## SPG7 – Mitochondrial inner membrane m-AAA protease component paraplegin, Bos taurus

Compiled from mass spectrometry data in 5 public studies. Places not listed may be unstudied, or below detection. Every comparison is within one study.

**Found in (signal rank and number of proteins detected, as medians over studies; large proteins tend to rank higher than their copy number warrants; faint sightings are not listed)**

sperm [rank 640 of 2500 (1 study)]
kidney [rank 1700 of 5200 (1 study)]
granulosa cells [rank 2800 of 4100 (1 study)]
myoblasts [rank 3100 of 4800 (1 study)]

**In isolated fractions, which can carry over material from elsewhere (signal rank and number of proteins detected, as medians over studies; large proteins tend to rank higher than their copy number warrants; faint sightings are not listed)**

heart, mitochondria [rank 560 of 3500 (1 study)]

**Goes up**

conventional differentiation medium vs undifferentiated myoblasts in myoblast medium — primary bovine myoblast lines derived from skeletal muscle and expanded in culture — 1.4x (n=2)